Title: CELE_F49E2.2, SH3 domain-containing protein, Caenorhabditis elegans [A6ZJ46]

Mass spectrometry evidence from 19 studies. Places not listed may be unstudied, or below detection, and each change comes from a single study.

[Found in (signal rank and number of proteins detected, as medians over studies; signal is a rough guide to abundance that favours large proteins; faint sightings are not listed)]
* adult worm; rank 230 of 2100 (1 study)
* intestine; rank 580 of 2100 (1 study)
* young adult; rank 1400 of 5200 (2 studies, 1300 to 1500)
* whole organism; rank 1600 of 4100 (6 studies, 1200 to 2300)
* whole animal; rank 1800 of 5000 (3 studies, 1700 to 1800)
* whole body; rank 2400 of 5100 (4 studies, 2200 to 2700)
* larva; rank 2200 of 3300 (1 study)

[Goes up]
* adult day 10 vs adult day 1 — single whole adult Caenorhabditis elegans worms — 1.9x (n=10)
* adult day 5 vs adult day 1 — single whole adult Caenorhabditis elegans worms — 1.6x (n=11)
* 200 µg/mL silica nanoparticles vs water mock control — whole 4-day-old adult Caenorhabditis elegans EG1285 unc-47p::GFP GABAergic reporter worms — 1.9x (n=6)

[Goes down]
* GCN1 mutant vs wild type, young — polysome fraction of Caenorhabditis elegans — 2.2x (n=3)

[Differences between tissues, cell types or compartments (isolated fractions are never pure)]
* gonad vs intestine, single-worm tissue — Caenorhabditis elegans — quantified only in intestine, 1 worm (n=6)
* gonad vs intestine, tissue pooled from five worms — Caenorhabditis elegans — quantified only in intestine, 5 worms (n=4)
* gonad vs intestine — Caenorhabditis elegans — quantified only in intestine (n=3)